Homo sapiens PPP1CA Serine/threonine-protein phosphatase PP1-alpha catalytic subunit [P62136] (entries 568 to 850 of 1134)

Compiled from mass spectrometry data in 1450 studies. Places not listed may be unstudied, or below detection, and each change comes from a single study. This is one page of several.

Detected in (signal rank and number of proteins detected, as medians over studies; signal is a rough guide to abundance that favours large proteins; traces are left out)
- proximal colon [rank 570 of 1600 (1 study)]
- mural thrombus [rank 610 of 1700 (1 study)]
- medulloblastoma [rank 1300 of 7700 (2 studies, 820 to 1800)]
- sonicate fluid [rank 640 of 1900 (2 studies, 610 to 670)]
- Caco-2 cells [rank 1000 of 4900 (6 studies, 480 to 1600)]
- colorectal tumor [rank 940 of 4000 (5 studies, 330 to 1600)]
- colon [rank 980 of 4300 (7 studies, 500 to 1400)]
- H1944 cells [rank 770 of 2700 (1 study)]
- 293T cells (Homo sapiens with Severe acute respiratory syndrome coronavirus 2) [rank 1300 of 7600 (1 study)]
- distal colon [rank 600 of 1600 (1 study)]
- patient-derived glioblastoma cells [rank 960 of 4100 (1 study)]
- U937 cells [rank 1100 of 5400 (6 studies, 400 to 3600)]
- thrombus [rank 640 of 1800 (2 studies, 310 to 970)]
- SK-OV-3 cells [rank 1000 of 4400 (4 studies, 460 to 1700)]
- bone marrow leukemic blasts [rank 710 of 2200 (1 study)]
- luminal progenitor cells [rank 1200 of 5800 (1 study)]
- breast tumor [rank 1000 of 4400 (6 studies, 930 to 1400)]
- lung [rank 890 of 3400 (9 studies, middle half 460 to 1300)]
- Calu-3 cells (Homo sapiens with Severe acute respiratory syndrome coronavirus 2) [rank 1300 of 7400 (4 studies, 290 to 1900)]
- Ewing sarcoma cells [rank 1300 of 7300 (1 study)]
- terminal ileum [rank 610 of 1500 (1 study)]
- trophectoderm stem cells [rank 850 of 3000 (1 study)]
- differentiated neurons [rank 890 of 3200 (1 study)]
- liver [rank 1100 of 4700 (21 studies, middle half 810 to 1200)]
- blood platelets [rank 800 of 2600 (4 studies, 400 to 860)]
- bone marrow plasma cells [rank 1100 of 4900 (2 studies, 880 to 1300)]
- low-grade serous ovarian carcinoma cell lines [rank 1200 of 5500 (1 study)]
- hTERT-BJ-5ta fibroblasts [rank 760 of 2300 (1 study)]
- bronchial epithelial cells (Homo sapiens with Severe acute respiratory syndrome-related coronavirus) [rank 1200 of 5400 (1 study)]
- frontal cortex [rank 990 of 3900 (4 studies, 610 to 1600)]
- embryoid bodies [rank 1400 of 7200 (1 study)]
- vertebra [rank 1200 of 5700 (1 study)]
- OSU-CLL cells [rank 460 of 840 (1 study)]
- 3D bone model [rank 930 of 3300 (1 study)]
- exocrine pancreas parenchyma [rank 1200 of 5900 (1 study)]
- LNCaP-abl cells [rank 700 of 1900 (1 study)]
- MEL202 R625G-DEG cells [rank 1400 of 7900 (1 study)]
- fibroblasts (Homo sapiens with Human betaherpesvirus 5) [rank 1300 of 6900 (1 study)]
- rectal cancer [rank 1000 of 4000 (1 study)]
- vertebral bone marrow [rank 450 of 760 (1 study)]
- saliva [rank 450 of 750 (2 studies, 400 to 500)]
- Expi293F cells [rank 960 of 3400 (1 study)]
- substantia nigra [rank 1200 of 5000 (2 studies, 810 to 1500)]
- NBL-S cells [rank 1000 of 3900 (1 study)]
- menstrual blood-derived mesenchymal stem cells [rank 590 of 1300 (1 study)]
- intracellular in epithelial cells (Pseudomonas aeruginosa with Homo sapiens) [rank 1100 of 4200 (1 study)]
- lung tumor [rank 1100 of 4700 (5 studies, 370 to 1400)]
- HSMM-C3 cells [rank 1100 of 4100 (1 study)]
- thyroid [rank 730 of 1900 (3 studies, 470 to 800)]
- pancreatic islets [rank 1100 of 4700 (3 studies, 830 to 1900)]
- bronchial epithelial cells [rank 1000 of 3700 (3 studies, 760 to 1800)]
- SCaBER cells [rank 1200 of 5400 (1 study)]
- skin tumor [rank 1400 of 6500 (1 study)]
- glomerulus [rank 740 of 1900 (3 studies, 710 to 1300)]
- LM2 cells [rank 1500 of 7400 (1 study)]
- organotypic epidermis [rank 1400 of 6700 (1 study)]
- bile [rank 780 of 2000 (2 studies, 720 to 830)]
- meibomian gland carcinoma cells [rank 1100 of 3800 (1 study)]
- WM-266-4 cells [rank 860 of 2500 (1 study)]
- brain [rank 1200 of 4700 (5 studies, 560 to 2000)]
- NLF cells [rank 1000 of 3600 (1 study)]
- frontal lobe [rank 950 of 3000 (1 study)]
- pancreatic duct-like organoids [rank 1300 of 5200 (2 studies, 580 to 1900)]
- ACH-3P cells [rank 900 of 2600 (1 study)]
- bronchoalveolar lavage fluid [rank 770 of 1900 (2 studies, 610 to 920)]
- WM239A cells [rank 1500 of 7200 (1 study)]
- PC-3 and PC-3M cells [rank 910 of 2600 (1 study)]
- kidney tubules [rank 1300 of 5000 (1 study)]
- cerebellum [rank 1100 of 3700 (5 studies, 540 to 2600)]
- 1321N1 cells [rank 1900 of 11000 (1 study)]
- BxPC-3 cells [rank 1100 of 3300 (3 studies, 270 to 1100)]
- SK-MEL-28 cells [rank 1500 of 7000 (2 studies, 1300 to 1700)]
- tumor interstitial fluid [rank 870 of 2200 (1 study)]
- Calu-3 cells [rank 1600 of 7400 (2 studies, 1200 to 2000)]
- KMS-34 cells [rank 1300 of 4700 (1 study)]
- acute myeloid leukemia cells [rank 1200 of 4300 (1 study)]
- monocytes (Homo sapiens with Zika virus) [rank 990 of 2800 (1 study)]
- bone marrow mesenchymal stem cells [rank 1200 of 4000 (3 studies, 1000 to 2500)]
- kidney cortex [rank 1000 of 3100 (3 studies, 570 to 2200)]
- metastatic pancreatic ductal adenocarcinoma tumor [rank 1600 of 7000 (1 study)]
- OMM2.3 cells [rank 1100 of 3300 (1 study)]
- iPSC-derived neural stem cells (Homo sapiens with Dengue virus) [rank 730 of 1500 (1 study)]
- iPSC-derived astrocytes [rank 1600 of 6800 (4 studies, 270 to 2200)]
- colorectal adenoma [rank 1400 of 5200 (2 studies, 1200 to 1500)]
- tubulointerstitium [rank 680 of 1300 (1 study)]
- NCI-H292 cells [rank 850 of 2000 (1 study)]
- THP-1 cells (Homo sapiens with Mycobacterium marinum) [rank 1000 of 3100 (1 study)]
- lymph node [rank 850 of 2000 (1 study)]
- pelvis [rank 1400 of 5400 (1 study)]
- ovary [rank 1200 of 3600 (2 studies, 600 to 1700)]
- U1 cells (Homo sapiens with Human immunodeficiency virus 1) [rank 1600 of 6400 (1 study)]
- KM12L4a cells [rank 1500 of 5600 (1 study)]
- occipital artery [rank 1300 of 4200 (1 study)]
- left ventricle myocardium [rank 1000 of 2700 (2 studies, 270 to 1800)]
- SeAx cells [rank 1200 of 3500 (1 study)]
- hepatocyte spheroids [rank 1100 of 3200 (3 studies, 870 to 1200)]
- cortical organoids [rank 1400 of 4900 (4 studies, 480 to 2000)]
- iPSC-derived neural stem cells [rank 780 of 1500 (1 study)]
- HEK293T cells (Homo sapiens with Human immunodeficiency virus 1) [rank 600 of 890 (1 study)]
- hepatocytes [rank 1200 of 3500 (7 studies, 930 to 1400)]
- left atrial appendage [rank 940 of 2200 (1 study)]
- stratum corneum [rank 1200 of 3500 (1 study)]
- iPSC-derived cardiomyocyte differentiation culture [rank 1300 of 4400 (1 study)]
- prostate tumor xenograft [rank 780 of 1500 (1 study)]
- oocytes [rank 880 of 1900 (1 study)]
- H292 cells [rank 830 of 1700 (1 study)]
- kidney [rank 1100 of 3100 (6 studies, 500 to 1500)]
- MKL-1 cells (Homo sapiens with Merkel cell polyomavirus) [rank 1300 of 3900 (1 study)]
- THP-1 macrophages (Homo sapiens with Vaccinia virus) [rank 1700 of 7200 (1 study)]
- HGEK-16 gingival keratinocytes (Homo sapiens with Aggregatibacter aphrophilus) [rank 1200 of 3300 (1 study)]
- skull [rank 1500 of 5100 (1 study)]
- olfactory mucosa [rank 1200 of 3300 (1 study)]
- iPSC-derived neural stem cells (Homo sapiens with Zika virus) [rank 800 of 1500 (1 study)]
- HGEK-16 gingival keratinocytes (Homo sapiens with Aggregatibacter actinomycetemcomitans) [rank 1200 of 3300 (1 study)]
- articular chondrocytes [rank 1800 of 7200 (1 study)]
- soleus muscle [rank 1400 of 4700 (2 studies, 1200 to 1700)]
- LN-229 cells [rank 930 of 2000 (2 studies, 620 to 1200)]
- MNT-1 cells [rank 1600 of 5800 (2 studies, 740 to 2500)]
- epithelium overlying fibroblastic foci [rank 1100 of 2500 (1 study)]
- jejunal enteroids [rank 1700 of 6700 (1 study)]
- SK-BR-3 cells [rank 1400 of 4500 (2 studies, 750 to 2100)]
- HGEK-16 gingival keratinocytes [rank 1200 of 3100 (1 study)]
- cortical neurons [rank 990 of 2200 (1 study)]
- midbrain organoids [rank 1400 of 4400 (2 studies, 420 to 2400)]
- oral squamous cell carcinoma tissue [rank 890 of 1700 (1 study)]
- RMG-1 cells [rank 1100 of 2500 (1 study)]
- HGEK-16 gingival keratinocytes (Homo sapiens with Aggregatibacter aphrophilus with Aggregatibacter actinomycetemcomitans) [rank 1300 of 3300 (1 study)]
- PeTa cells [rank 1300 of 3700 (1 study)]
- anterior lens capsule [rank 1600 of 5500 (1 study)]
- AMO-1 cells [rank 1600 of 5300 (1 study)]
- RH36 cells [rank 1400 of 4300 (1 study)]
- blood [rank 1300 of 3400 (1 study)]
- air-liquid interface bronchial epithelial cultures (Homo sapiens with Rhinovirus C) [rank 980 of 1900 (1 study)]
- pancreatic neuroendocrine neoplasm [rank 1900 of 7000 (1 study)]
- trophoblast stem cells [rank 1600 of 5200 (2 studies, 1200 to 2000)]
- VL-17A cells [rank 1800 of 6100 (1 study)]
- seminal vesicle [rank 970 of 1800 (1 study)]
- tear fluid [rank 1200 of 3000 (5 studies, 1100 to 1400)]
- decidua [rank 990 of 1900 (1 study)]
- Hep3B2.1-7 cells [rank 1800 of 6600 (1 study)]
- lung microvascular endothelial cells [rank 1500 of 4600 (1 study)]
- myocardium [rank 1800 of 6000 (1 study)]
- colon mucosa [rank 1400 of 3700 (4 studies, 360 to 2000)]
- ARPE-19 cells [rank 1900 of 6600 (2 studies, 930 to 2800)]
- cerebral cortex [rank 1700 of 5500 (5 studies, 960 to 1900)]
- high-grade glioma [rank 1400 of 3500 (2 studies, 1300 to 1500)]
- ocular surface [rank 940 of 1600 (1 study)]
- DAOY cells [rank 1800 of 5900 (2 studies, 1000 to 2600)]
- testicular peritubular cells [rank 800 of 1200 (1 study)]
- melanoma tumor [rank 1300 of 2700 (1 study)]
- GSC456 glioblastoma stem cells [rank 2000 of 7000 (1 study)]
- low-grade serous ovarian cancer cells [rank 1400 of 3400 (1 study)]
- temporal artery [rank 1600 of 4200 (1 study)]
- CHME3 cells [rank 1500 of 3800 (1 study)]
- pelvis bone marrow [rank 1800 of 5500 (1 study)]
- bile duct [rank 1700 of 4600 (1 study)]
- astrocytes (Homo sapiens with Human immunodeficiency virus 1 with Severe acute respiratory syndrome coronavirus 2) [rank 1900 of 5600 (1 study)]
- subcutaneous adipose tissue [rank 1600 of 3900 (3 studies, 540 to 1700)]
- glomeruli [rank 1000 of 1600 (3 studies, 300 to 1200)]
- lung alveoli [rank 1000 of 1700 (1 study)]
- HepAD38 cells [rank 1700 of 4400 (1 study)]
- duodenum [rank 990 of 1500 (1 study)]
- intestine [rank 1300 of 2400 (2 studies, 1100 to 1400)]
- gastric tumor tissue immune cells [rank 1100 of 1600 (1 study)]
- Purkinje cells [rank 1500 of 3400 (1 study)]
- middle temporal gyrus [rank 1500 of 3200 (1 study)]
- temporal cortex [rank 1800 of 4800 (2 studies, 1400 to 2300)]
- astrocytes (Homo sapiens with Severe acute respiratory syndrome coronavirus 2) [rank 2000 of 5600 (1 study)]
- sensorimotor cortex [rank 1500 of 3200 (1 study)]
- gastric tumor stroma [rank 1100 of 1500 (1 study)]
- infected red blood cells (Plasmodium falciparum with Homo sapiens) [rank 1200 of 1900 (1 study)]
- CD4+CCR6+ T cells [rank 1900 of 5000 (1 study)]
- telencephalic organoids [rank 2100 of 5900 (1 study)]
- Huh7 cells (Homo sapiens with MERS coronavirus) [rank 2300 of 6900 (1 study)]
- SNU-423 cells [rank 2300 of 6600 (1 study)]
- iPSC-derived astrocytes (Homo sapiens with JC polyomavirus) [rank 2400 of 7600 (1 study)]
- olfactory neuroepithelial cells [rank 1500 of 2900 (1 study)]
- heart left ventricle [rank 1800 of 4300 (4 studies, 1300 to 2400)]
- CHP-212 cells [rank 1200 of 1900 (1 study)]
- brainstem [rank 1800 of 4000 (1 study)]
- jejunal mucosa [rank 2300 of 6400 (1 study)]
- olfactory bulb [rank 1600 of 3000 (2 studies, 1200 to 2000)]
- nasal epithelium ALI culture [rank 1900 of 4300 (1 study)]
- nasal epithelium ALI culture (Homo sapiens with Severe acute respiratory syndrome coronavirus 2) [rank 1900 of 4300 (1 study)]
- cardiac microtissue [rank 1700 of 3300 (1 study)]
- OKF6/TERT1 cells [rank 1900 of 4100 (1 study)]
- iPSC-derived podocytes [rank 1700 of 3400 (1 study)]
- type 2 skeletal muscle fibers [rank 1300 of 1900 (1 study)]
- giant cell tumor of bone cells [rank 2500 of 7000 (1 study)]
- neurons [rank 2200 of 5800 (1 study)]
- premotor cortex [rank 1800 of 3700 (1 study)]
- mammary xenograft tumor (Homo sapiens with Mus musculus) [rank 2700 of 8100 (1 study)]
- HK-2 cells (Homo sapiens with Severe acute respiratory syndrome coronavirus 2) [rank 2000 of 4300 (1 study)]
- right ventricle myocardium [rank 1600 of 2600 (1 study)]
- glioblastoma stem cells [rank 1600 of 2900 (2 studies, 1300 to 2000)]
- double-positive cells [rank 2300 of 5800 (1 study)]
- trigeminal ganglion [rank 1500 of 2300 (1 study)]
- glioblastoma tumor [rank 1800 of 3100 (1 study)]
- iPSC-derived retinal pigment epithelium [rank 2700 of 7600 (1 study)]
- WI-38 cells [rank 1600 of 2500 (1 study)]
- NCI-H1568 cells [rank 2700 of 7200 (1 study)]
- jejunal enterocytes [rank 2500 of 6200 (1 study)]
- BT-20 cells [rank 2500 of 6000 (2 studies, 450 to 4600)]
- osteoblasts [rank 2800 of 7100 (1 study)]
- osteosarcoma cells [rank 2800 of 7100 (1 study)]
- pancreatic stroma [rank 2400 of 5300 (1 study)]
- NALM-6 cells [rank 3000 of 8100 (1 study)]
- RC-K8 cells [rank 2900 of 7800 (1 study)]
- pericytes [rank 2700 of 6500 (1 study)]
- honeycomb cyst airway [rank 2000 of 3500 (1 study)]
- A549-hACE2 cells [rank 2700 of 6700 (1 study)]
- A549-hACE2 cells (Homo sapiens with Severe acute respiratory syndrome coronavirus 2) [rank 2700 of 6700 (1 study)]
- HepaRG cells [rank 1600 of 2400 (1 study)]
- cervical squamous cell carcinoma cells [rank 2700 of 6300 (1 study)]
- aortic valve [rank 2100 of 3800 (1 study)]
- skull bone marrow [rank 2200 of 4300 (1 study)]
- HFFF-TERT fibroblasts (Homo sapiens with Human betaherpesvirus 5) [rank 2800 of 7000 (2 studies, 2100 to 3500)]
- SK-N-SH cells (Homo sapiens with Severe acute respiratory syndrome coronavirus 2) [rank 2400 of 4600 (1 study)]
- liver spheroids [rank 2700 of 5900 (1 study)]
- amniotic fluid cells [rank 1800 of 2700 (1 study)]
- left ventricle [rank 2500 of 5000 (5 studies, 800 to 3000)]
- pericytes (Homo sapiens with Severe acute respiratory syndrome coronavirus 2) [rank 2900 of 6500 (1 study)]
- vertebra bone marrow [rank 2600 of 5400 (1 study)]
- pericytes (Homo sapiens with Human immunodeficiency virus 1 with Severe acute respiratory syndrome coronavirus 2) [rank 2900 of 6500 (1 study)]
- stem cell-derived cardiomyocyte aggregates [rank 2300 of 4000 (1 study)]
- dorsolateral prefrontal cortex [rank 2000 of 2800 (1 study)]
- BeWo b30 cells [rank 2300 of 4000 (1 study)]
- white matter [rank 2700 of 5200 (2 studies, 1800 to 3600)]
- left atrium [rank 2700 of 5300 (1 study)]
- testis [rank 2400 of 3900 (2 studies, 840 to 3900)]
- brown adipocytes [rank 2100 of 3100 (1 study)]
- carotid atherosclerotic plaque [rank 2500 of 4400 (1 study)]
- mesangial cells [rank 3200 of 6800 (1 study)]
- tumor [rank 3200 of 6200 (1 study)]
- prefrontal cortex [rank 3700 of 8500 (1 study)]
- femoral artery [rank 2500 of 3600 (1 study)]
- craniopharyngioma [rank 2400 of 3600 (1 study)]
- SNU-C5 cells (Homo sapiens with Escherichia coli) [rank 3900 of 9100 (1 study)]
- right atrium [rank 3000 of 5200 (2 studies, 2800 to 3100)]
- SNU-C5 cells [rank 3700 of 8000 (1 study)]
- GP2d cells [rank 3500 of 6200 (1 study)]
- HFFF2 cells (Homo sapiens with Human betaherpesvirus 5) [rank 3800 of 6800 (1 study)]
- 1BR3-hTERT cells [rank 4100 of 7400 (1 study)]
- renal proximal tubular epithelial cells [rank 3800 of 6400 (1 study)]
- iPSC-derived neural cells [rank 4300 of 8300 (1 study)]
- HFFF2 cells [rank 4000 of 6700 (1 study)]
- ovarian clear cell carcinoma cells [rank 4100 of 6100 (1 study)]
- HaCaT cells (Homo sapiens with Human alphaherpesvirus 1) [rank 4000 of 5800 (1 study)]
- Huh7 cells (Homo sapiens with SARS coronavirus) [rank 4300 of 6500 (1 study)]
- urothelial cells [rank 4900 of 7500 (1 study)]
- urothelial cells (Homo sapiens with BK polyomavirus) [rank 5000 of 7500 (1 study)]
- synovial membrane [rank 4800 of 7000 (1 study)]
- cultured breast cell line [rank 4800 of 6900 (1 study)]
- renal proximal tubular epithelial cells (Homo sapiens with BK polyomavirus) [rank 5200 of 7500 (1 study)]

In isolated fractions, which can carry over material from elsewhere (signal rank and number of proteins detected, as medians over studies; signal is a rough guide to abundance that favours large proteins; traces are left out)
- IMR-90 cells, insoluble fraction [rank 10 of 7300 (1 study)]
- naive pluripotent stem cells, chromatin [rank 100 of 5600 (1 study)]
- IMR-90 cells, soluble fraction [rank 140 of 7100 (1 study)]
- BEAS-2B cells, nucleus [rank 100 of 3600 (1 study)]
- primary NK cells, extracellular vesicles [rank 70 of 1700 (1 study)]
- NB-EBC1 cells, plasma membrane [rank 120 of 5000 (1 study)]
- REH cells, nucleus [rank 68 of 1400 (1 study)]
- Jurkat cells, extracellular vesicles [rank 140 of 4100 (2 studies, 110 to 180)]
- NLF cells, plasma membrane [rank 160 of 4300 (1 study)]
- NBL-S cells, plasma membrane [rank 190 of 4800 (1 study)]
- HEK293 cells, Sarkosyl-soluble fraction [rank 160 of 3300 (1 study)]
- SK-N-AS cells, plasma membrane [rank 180 of 4400 (1 study)]
- HEK293F cells, nucleus [rank 200 of 5100 (1 study)]
- SK-N-BE(2)-C cells, plasma membrane [rank 200 of 4900 (1 study)]
- KBM-7 cells, chromatin [rank 180 of 3200 (1 study)]
- ARPE-19 cells, early endosomes [rank 160 of 2600 (1 study)]
- COLO 205 cells, extracellular vesicles [rank 150 of 2100 (1 study)]
- SW480 cells, extracellular vesicles [rank 140 of 1600 (2 studies, 120 to 160)]
- LAPC-4 cells, extracellular vesicles [rank 260 of 5600 (1 study)]
- apoptotic bodies, extracellular vesicles [rank 170 of 2200 (1 study)]
- iPSC-derived cortical neurons, insoluble fraction [rank 200 of 3200 (1 study)]
- MDA-MB-231 cells, sheddome supernatant [rank 160 of 2100 (1 study)]
- U2OS cells, microtubule-enriched residue [rank 190 of 2800 (1 study)]
- RS4;11 cells, cell surface [rank 190 of 2600 (1 study)]
- U2OS cells, mitochondrial membranes [rank 220 of 3600 (1 study)]
- MDA-MB-231 cells, nucleus [rank 260 of 4600 (1 study)]
- HT-29 cells, extracellular vesicles [rank 190 of 2300 (1 study)]
- HCT116 cells, extracellular vesicles [rank 170 of 1800 (1 study)]
- BEL-1 cells, cell surface [rank 190 of 2300 (1 study)]